# G3NQA7 – Fetuin B, Gasterosteus aculeatus

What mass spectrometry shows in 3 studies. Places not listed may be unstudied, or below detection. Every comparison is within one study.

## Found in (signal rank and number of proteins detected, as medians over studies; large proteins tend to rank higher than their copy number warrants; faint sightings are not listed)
  body cavity fluid (Gasterosteus aculeatus with Schistocephalus solidus)	rank 5 of 180 (1 study)
  body cavity fluid	rank 9 of 150 (1 study)
  liver	rank 240 of 710 (1 study)
  gill	rank 710 of 1200 (1 study)